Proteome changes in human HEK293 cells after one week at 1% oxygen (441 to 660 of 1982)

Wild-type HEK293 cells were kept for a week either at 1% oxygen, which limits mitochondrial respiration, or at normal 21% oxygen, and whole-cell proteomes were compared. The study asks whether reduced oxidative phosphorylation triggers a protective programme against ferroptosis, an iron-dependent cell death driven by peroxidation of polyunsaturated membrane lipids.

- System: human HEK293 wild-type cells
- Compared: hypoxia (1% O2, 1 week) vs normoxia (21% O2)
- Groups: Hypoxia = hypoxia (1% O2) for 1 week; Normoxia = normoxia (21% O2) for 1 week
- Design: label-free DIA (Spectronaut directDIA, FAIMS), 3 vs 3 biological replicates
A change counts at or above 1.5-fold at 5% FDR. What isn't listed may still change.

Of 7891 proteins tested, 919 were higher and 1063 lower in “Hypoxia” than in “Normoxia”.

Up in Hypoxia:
Gene name	Protein	Fold change	Replicates agreeing
KLRG2	Killer cell lectin-like receptor subfamily G member 2	2.4-fold	3/3
BCAT1	Branched-chain-amino-acid aminotransferase, cytosolic	2.3-fold	3/3
FBXO2	F-box only protein 2	2.3-fold	3/3
BCS1L	Mitochondrial chaperone BCS1	2.3-fold	3/3
AMOTL1	Angiomotin-like protein 1	2.3-fold	3/3
FHL3	Four and a half LIM domains protein 3	2.3-fold	3/3
DUSP14	Dual specificity protein phosphatase 14	2.3-fold	3/3
THAP4	Peroxynitrite isomerase THAP4	2.3-fold	3/3
ZNF829	Zinc finger protein 829	2.3-fold	3/3
MTFP1	Mitochondrial fission process protein 1	2.3-fold	3/3
PDP1	[Pyruvate dehydrogenase [acetyl-transferring]]-phosphatase 1, mitochondrial	2.3-fold	3/3
SHCBP1	SHC SH2 domain-binding protein 1	2.3-fold	3/3
PRKAR1B	cAMP-dependent protein kinase type I-beta regulatory subunit	2.3-fold	3/3
ZNF646	Zinc finger protein 646	2.3-fold	3/3
CHCHD4	Mitochondrial intermembrane space import and assembly protein 40	2.3-fold	3/3
RDH10	Retinol dehydrogenase 10	2.3-fold	3/3
EPDR1	Mammalian ependymin-related protein 1	2.3-fold	3/3
ISG15	Ubiquitin-like protein ISG15	2.3-fold	3/3
RINL	Ras and Rab interactor-like protein	2.3-fold	3/3
NAT1	Arylamine N-acetyltransferase 1	2.3-fold	3/3
COA4	Cytochrome c oxidase assembly factor 4 homolog, mitochondrial	2.3-fold	3/3
COQ9	Ubiquinone biosynthesis protein COQ9, mitochondrial	2.3-fold	3/3
ALDH1B1	Aldehyde dehydrogenase X, mitochondrial	2.3-fold	3/3
TPRN	Taperin	2.3-fold	3/3
RAP2B	Ras-related protein Rap-2b	2.3-fold	3/3
MT-ATP6	ATP synthase F(0) complex subunit a	2.3-fold	3/3
SUPV3L1	ATP-dependent RNA helicase SUPV3L1, mitochondrial	2.3-fold	3/3
CISD3	CDGSH iron-sulfur domain-containing protein 3, mitochondrial	2.3-fold	3/3
SUPT5H	Transcription elongation factor SPT5	2.3-fold	3/3
SH3GL2	Endophilin-A1	2.2-fold	3/3
TMEM201	Transmembrane protein 201	2.2-fold	3/3
REEP6	Receptor expression-enhancing protein 6	2.2-fold	3/3
ZCCHC17	Zinc finger CCHC domain-containing protein 17	2.2-fold	3/3
PPP1R13L	RelA-associated inhibitor	2.2-fold	3/3
HLA-DRB1	HLA class II histocompatibility antigen, DRB1 beta chain	2.2-fold	3/3
MEX3A	RNA-binding protein MEX3A	2.2-fold	3/3
SCAMP4	Secretory carrier-associated membrane protein 4	2.2-fold	3/3
TIMM22	Mitochondrial import inner membrane translocase subunit Tim22	2.2-fold	3/3
ITPRIPL2	Inositol 1,4,5-trisphosphate receptor-interacting protein-like 2	2.2-fold	3/3
PALM2AKAP2	PALM2-AKAP2 fusion protein	2.2-fold	3/3
MARVELD3	MARVEL domain-containing protein 3	2.2-fold	3/3
PPL	Periplakin	2.2-fold	3/3
KIF18B	Kinesin-like protein KIF18B	2.2-fold	3/3
PROSER2	Proline and serine-rich protein 2	2.2-fold	3/3
PTP4A1	Protein tyrosine phosphatase type IVA 1	2.2-fold	3/3
REPIN1	DNA-binding protein REPIN1	2.2-fold	3/3
DVL3	Segment polarity protein dishevelled homolog DVL-3	2.2-fold	3/3
FADS3	Fatty acid desaturase 3	2.2-fold	3/3
FSD1	Fibronectin type III and SPRY domain-containing protein 1	2.2-fold	3/3
TIMM21	Mitochondrial import inner membrane translocase subunit Tim21	2.2-fold	3/3
ZNF384	Zinc finger protein 384	2.2-fold	3/3
SLC2A1	Solute carrier family 2, facilitated glucose transporter member 1	2.2-fold	3/3
TFAM	Transcription factor A, mitochondrial	2.2-fold	3/3
SQSTM1	Sequestosome-1	2.2-fold	3/3
NFIL3	Nuclear factor interleukin-3-regulated protein	2.2-fold	3/3
RPUSD2	Pseudouridylate synthase RPUSD2	2.2-fold	3/3
DHRS3	Short-chain dehydrogenase/reductase 3	2.2-fold	3/3
ZNF286A	Zinc finger protein 286A	2.2-fold	3/3
VNN1	Pantetheinase	2.2-fold	3/3
CLCN7	H(+)/Cl(-) exchange transporter 7	2.2-fold	3/3
PLEKHO1	Pleckstrin homology domain-containing family O member 1	2.1-fold	3/3
NFXL1	NF-X1-type zinc finger protein NFXL1	2.1-fold	3/3
STARD7	StAR-related lipid transfer protein 7, mitochondrial	2.1-fold	3/3
ZNF525	Zinc finger protein 525	2.1-fold	3/3
MGME1	Mitochondrial genome maintenance exonuclease 1	2.1-fold	3/3
IFI16	Gamma-interferon-inducible protein 16	2.1-fold	3/3
MIEF1	Mitochondrial dynamics protein MIEF1	2.1-fold	3/3
MOB2	MOB kinase activator 2	2.1-fold	3/3
SCAND1	SCAN domain-containing protein 1	2.1-fold	3/3
CSRP1	Cysteine and glycine-rich protein 1	2.1-fold	3/3
CKAP2	Cytoskeleton-associated protein 2	2.1-fold	3/3
SMIM13	Small integral membrane protein 13	2.1-fold	3/3
NCS1	Neuronal calcium sensor 1	2.1-fold	3/3
DNAJC11	DnaJ homolog subfamily C member 11	2.1-fold	3/3
EPPK1	Epiplakin	2.1-fold	3/3
RP9	Retinitis pigmentosa 9 protein	2.1-fold	3/3
SLC25A5	ADP/ATP translocase 2	2.1-fold	3/3
SLC2A3	Solute carrier family 2, facilitated glucose transporter member 3	2.1-fold	3/3
FIZ1	Flt3-interacting zinc finger protein 1	2.1-fold	3/3
AIFM2	Ferroptosis suppressor protein 1	2.1-fold	3/3
DNAJA3	DnaJ homolog subfamily A member 3, mitochondrial	2.1-fold	3/3
INCENP	Inner centromere protein	2.1-fold	3/3
ZNF787	Zinc finger protein 787	2.1-fold	3/3
TLCD3A	TLC domain-containing protein 3A	2.1-fold	3/3
SLC25A28	Mitoferrin-2	2.1-fold	3/3
TUSC3	Dolichyl-diphosphooligosaccharide--protein glycosyltransferase subunit TUSC3	2.1-fold	3/3
GPX4	Phospholipid hydroperoxide glutathione peroxidase GPX4	2.1-fold	3/3
CTSC	Dipeptidyl peptidase 1	2.1-fold	3/3
TIMM29	Mitochondrial import inner membrane translocase subunit Tim29	2.1-fold	3/3
ZNF219	Zinc finger protein 219	2.1-fold	3/3
ZRSR2	U2 small nuclear ribonucleoprotein auxiliary factor 35 kDa subunit-related protein 2	2.1-fold	3/3
AKAP8L	A-kinase anchor protein 8-like	2.1-fold	3/3
RAD54L2	Helicase ARIP4	2.1-fold	3/3
DGUOK	Deoxyguanosine kinase, mitochondrial	2.1-fold	3/3
PDLIM7	PDZ and LIM domain protein 7	2.1-fold	3/3
MCUR1	Mitochondrial calcium uniporter regulator 1	2.1-fold	3/3
PRXL2B	Prostamide/prostaglandin F synthase	2.1-fold	2/2
VIM	Vimentin	2.1-fold	3/3
DVL2	Segment polarity protein dishevelled homolog DVL-2	2.1-fold	3/3
SLC29A3	Equilibrative nucleoside transporter 3	2-fold	3/3
SLC25A4	ADP/ATP translocase 1	2-fold	3/3
NFKB2	Nuclear factor NF-kappa-B p100 subunit	2-fold	3/3
TNFRSF10D	Tumor necrosis factor receptor superfamily member 10D	2-fold	3/3
AK4	Adenylate kinase 4, mitochondrial	2-fold	3/3
PGK1	Phosphoglycerate kinase 1	2-fold	3/3
MPC2	Mitochondrial pyruvate carrier 2	2-fold	3/3
HTRA2	Serine protease HTRA2, mitochondrial	2-fold	3/3
EPCAM	Epithelial cell adhesion molecule	2-fold	3/3
MTFR2	Mitochondrial fission regulator 2	2-fold	3/3

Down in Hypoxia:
Gene name	Protein	Fold change	Replicates agreeing
CDK17	Cyclin-dependent kinase 17	2.4-fold	3/3
RB1	Retinoblastoma-associated protein	2.4-fold	3/3
MINPP1	Multiple inositol polyphosphate phosphatase 1	2.3-fold	3/3
ATAD2	ATPase family AAA domain-containing protein 2	2.3-fold	3/3
GLG1	Golgi apparatus protein 1	2.3-fold	3/3
HECTD1	E3 ubiquitin-protein ligase HECTD1	2.3-fold	3/3
ADD3	Gamma-adducin	2.3-fold	3/3
MEIS1	Homeobox protein Meis1	2.3-fold	3/3
DIPK1B	Divergent protein kinase domain 1B	2.3-fold	3/3
DHPS	Deoxyhypusine synthase	2.3-fold	3/3
SEMA4C	Semaphorin-4C	2.3-fold	3/3
ADGRL3	Adhesion G protein-coupled receptor L3	2.3-fold	2/2
KLHDC3	Kelch domain-containing protein 3	2.3-fold	2/2
MGRN1	E3 ubiquitin-protein ligase MGRN1	2.3-fold	3/3
CHST14	Carbohydrate sulfotransferase 14	2.3-fold	3/3
H1-4	Histone H1.4	2.3-fold	3/3
PAM	Peptidyl-glycine alpha-amidating monooxygenase	2.3-fold	3/3
PCDHGC3	Protocadherin gamma-C3	2.3-fold	3/3
ZWILCH	Protein zwilch homolog	2.3-fold	3/3
ZEB1	Zinc finger E-box-binding homeobox 1	2.3-fold	3/3
LRP1	Prolow-density lipoprotein receptor-related protein 1	2.3-fold	3/3
UBE2C	Ubiquitin-conjugating enzyme E2 C	2.3-fold	3/3
EPB41L4B	Band 4.1-like protein 4B	2.3-fold	3/3
HOXB9	Homeobox protein Hox-B9	2.3-fold	3/3
PHF20L1	PHD finger protein 20-like protein 1	2.3-fold	3/3
HOXC13	Homeobox protein Hox-C13	2.3-fold	3/3
AS3MT	Arsenite methyltransferase	2.3-fold	3/3
PXDN	Peroxidasin homolog	2.3-fold	3/3
CUL7	Cullin-7	2.3-fold	3/3
CPD	Carboxypeptidase D	2.2-fold	3/3
GPRASP2	G-protein coupled receptor-associated sorting protein 2	2.2-fold	3/3
ALKBH6	Probable RNA/DNA demethylase ALKBH6	2.2-fold	3/3
FDFT1	Squalene synthase	2.2-fold	3/3
ADCY3	Adenylate cyclase type 3	2.2-fold	2/2
PPP1R35	Protein phosphatase 1 regulatory subunit 35	2.2-fold	2/2
TNIK	TRAF2 and NCK-interacting protein kinase	2.2-fold	3/3
NCOA4	Nuclear receptor coactivator 4	2.2-fold	2/2
FURIN	Furin	2.2-fold	3/3
REV3L	DNA polymerase zeta catalytic subunit	2.2-fold	3/3
TTC38	Tetratricopeptide repeat protein 38	2.2-fold	3/3
MTCL2	Microtubule cross-linking factor 2	2.2-fold	3/3
KLHL9	Kelch-like protein 9	2.2-fold	3/3
GUCY1B1	Guanylate cyclase soluble subunit beta-1	2.2-fold	3/3
ZFHX4	Zinc finger homeobox protein 4	2.2-fold	2/2
SNTA1	Alpha-1-syntrophin	2.2-fold	3/3
GOLGA1	Golgin subfamily A member 1	2.2-fold	3/3
HOXA5	Homeobox protein Hox-A5	2.2-fold	2/2
LAMA1	Laminin subunit alpha-1	2.2-fold	3/3
XYLT2	Xylosyltransferase 2	2.2-fold	3/3
CADM4	Cell adhesion molecule 4	2.2-fold	3/3
TXNDC15	Thioredoxin domain-containing protein 15	2.2-fold	3/3
FLRT2	Leucine-rich repeat transmembrane protein FLRT2	2.2-fold	3/3
RTL8A	Retrotransposon Gag-like protein 8A	2.2-fold	3/3
CDT1	DNA replication factor Cdt1	2.2-fold	3/3
SLC38A10	Solute carrier family 38 member 10	2.2-fold	3/3
ATG2B	Autophagy-related protein 2 homolog B	2.2-fold	3/3
ZBTB33	Transcriptional regulator Kaiso	2.2-fold	3/3
ECD	Protein ecdysoneless homolog	2.2-fold	3/3
FBXO3	F-box only protein 3	2.2-fold	3/3
MRTFB	Myocardin-related transcription factor B	2.2-fold	3/3
TMEM129	E3 ubiquitin-protein ligase TM129	2.2-fold	3/3
FANCD2	Fanconi anemia group D2 protein	2.2-fold	3/3
DYNC2LI1	Cytoplasmic dynein 2 light intermediate chain 1	2.2-fold	3/3
PALB2	Partner and localizer of BRCA2	2.2-fold	2/2
POU3F2	POU domain, class 3, transcription factor 2	2.2-fold	3/3
PRR36	Proline-rich protein 36	2.2-fold	3/3
ZNF362	Zinc finger protein 362	2.2-fold	3/3
PCNX3	Pecanex-like protein 3	2.2-fold	3/3
TLE5	TLE family member 5	2.2-fold	3/3
PLPP3	Phospholipid phosphatase 3	2.2-fold	3/3
MAP3K5	Mitogen-activated protein kinase kinase kinase 5	2.2-fold	3/3
HTRA1	Serine protease HTRA1	2.2-fold	3/3
NSD1	Histone-lysine N-methyltransferase, H3 lysine-36 specific	2.2-fold	3/3
CPNE8	Copine-8	2.1-fold	3/3
KLHL7	Kelch-like protein 7	2.1-fold	3/3
HELLS	Lymphoid-specific helicase	2.1-fold	3/3
SEL1L3	Protein sel-1 homolog 3	2.1-fold	2/2
COLEC12	Collectin-12	2.1-fold	3/3
AKAP11	A-kinase anchor protein 11	2.1-fold	3/3
DGCR6	Protein DGCR6	2.1-fold	2/2
FOXC1	Forkhead box protein C1	2.1-fold	3/3
INIP	SOSS complex subunit C	2.1-fold	2/2
PTPRG	Receptor-type tyrosine-protein phosphatase gamma	2.1-fold	3/3
ADD1	Alpha-adducin	2.1-fold	3/3
LRP12	Low-density lipoprotein receptor-related protein 12	2.1-fold	2/2
MKLN1	Muskelin	2.1-fold	2/2
FASN	Fatty acid synthase	2.1-fold	3/3
PNMA2	Paraneoplastic antigen Ma2	2.1-fold	3/3
PARD3B	Partitioning defective 3 homolog B	2.1-fold	3/3
MPP1	55 kDa erythrocyte membrane protein	2.1-fold	3/3
HMG20B	SWI/SNF-related matrix-associated actin-dependent regulator of chromatin subfamily E member 1-related	2.1-fold	3/3
EVI5	Ecotropic viral integration site 5 protein homolog	2.1-fold	3/3
POU3F3	POU domain, class 3, transcription factor 3	2.1-fold	3/3
MAGI1	Membrane-associated guanylate kinase, WW and PDZ domain-containing protein 1	2.1-fold	3/3
FTSJ1	tRNA (cytidine(32)/guanosine(34)-2'-O)-methyltransferase	2.1-fold	3/3
PPIAL4H	Peptidyl-prolyl cis-trans isomerase A-like 4H	2.1-fold	3/3
RBPMS	RNA-binding protein with multiple splicing	2.1-fold	3/3
EFNB1	Ephrin-B1	2.1-fold	3/3
GPC1	Glypican-1	2.1-fold	3/3
GINM1	Glycoprotein integral membrane protein 1	2.1-fold	3/3
PSRC1	Proline/serine-rich coiled-coil protein 1	2.1-fold	3/3
AMDHD2	N-acetylglucosamine-6-phosphate deacetylase	2.1-fold	3/3
COL6A1	Collagen alpha-1(VI) chain	2.1-fold	3/3
IGFBP2	Insulin-like growth factor-binding protein 2	2.1-fold	3/3
RPAP2	Putative RNA polymerase II subunit B1 CTD phosphatase RPAP2	2.1-fold	3/3
LRIG1	Leucine-rich repeats and immunoglobulin-like domains protein 1	2.1-fold	3/3
LRRC41	Leucine-rich repeat-containing protein 41	2.1-fold	3/3
RUFY2	RUN and FYVE domain-containing protein 2	2.1-fold	3/3
VLDLR	Very low-density lipoprotein receptor	2.1-fold	3/3

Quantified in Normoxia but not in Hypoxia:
Gene name	Description	Replicates detected
BMP3	Bone morphogenetic protein 3	3/3
B9D1	B9 domain-containing protein 1	3/3